**MACF1 – Microtubule actin crosslinking factor 1, Macaca fascicularis**

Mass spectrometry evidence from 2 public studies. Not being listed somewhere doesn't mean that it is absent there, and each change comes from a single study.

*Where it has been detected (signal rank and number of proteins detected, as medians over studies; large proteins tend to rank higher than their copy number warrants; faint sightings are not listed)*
cerebral cortex | no. 330 of 5300 (1 study)
spinal cord | no. 380 of 5200 (1 study)

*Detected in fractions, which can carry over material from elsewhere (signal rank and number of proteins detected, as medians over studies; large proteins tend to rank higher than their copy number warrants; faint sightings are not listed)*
cerebral cortex, synaptosomes | no. 1600 of 7900 (1 study)